# Methanococcus maripaludis Tungsten containing formylmethanofuran dehydrogenase, subunit A (fwdA)

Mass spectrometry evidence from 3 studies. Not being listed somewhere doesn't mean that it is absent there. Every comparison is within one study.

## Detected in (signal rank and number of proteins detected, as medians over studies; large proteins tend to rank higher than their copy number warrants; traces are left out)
cultured cells [no. 50 of 730 (3 studies, 47 to 130)]
cultured cells (Methanococcus maripaludis with Desulfovibrio vulgaris) [no. 180 of 3000 (1 study)]

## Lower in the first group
syntrophic coculture of Methanococcus maripaludis and Desulfovibrio vulgaris | HR2 coculture sample 1000 vs ancestral coculture | 1.7x (n=5)